# arp9, SWI/SNF and RSC complexes subunit arp9, Schizosaccharomyces pombe

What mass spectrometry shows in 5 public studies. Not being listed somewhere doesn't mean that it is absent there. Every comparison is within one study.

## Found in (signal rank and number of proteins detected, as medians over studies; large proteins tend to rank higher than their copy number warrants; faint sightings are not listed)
* cultured cells — no. 1400 of 3000 (2 studies, 1300 to 1500)

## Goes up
* Schizosaccharomyces pombe whole-cell lysates | phosphate-free medium for 12 h vs before starvation | 1.3-fold
* Schizosaccharomyces pombe whole-cell lysates | phosphate-free medium for 24 h vs before starvation | 1.6-fold
* culture medium of Schizosaccharomyces pombe cells grown in defined synthetic medium for 12 h | phosphate starvation for 12 h vs phosphate-replete medium | 1.9-fold (n=3)

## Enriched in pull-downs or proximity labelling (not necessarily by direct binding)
* anti-HA pull-downs from fission yeast cells | Ino80-3HA pull-down vs untagged control | quantified only in Ino80-HA bait (n=3)